Title: phosphopyruvate hydratase (LOC100811084), Glycine max [I1JPW5]

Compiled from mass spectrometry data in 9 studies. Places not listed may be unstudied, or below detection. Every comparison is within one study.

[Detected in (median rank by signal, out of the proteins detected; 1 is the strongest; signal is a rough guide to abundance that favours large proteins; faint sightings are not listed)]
* radicle; #17 of 3100 (1 study)
* alternative protein food; #82 of 4300 (1 study)
* root; #130 of 5500 (1 study)
* miso (microbial community with Glycine max); #84 of 1200 (1 study)
* tofu; #120 of 1300 (1 study)
* tempeh (microbial community with Glycine max); #120 of 1100 (1 study)
* seed; #250 of 3500 (1 study)
* leaf; #420 of 1800 (4 studies, 62 to 940)
* leaf (Glycine max with Tetranychus urticae); #310 of 840 (1 study)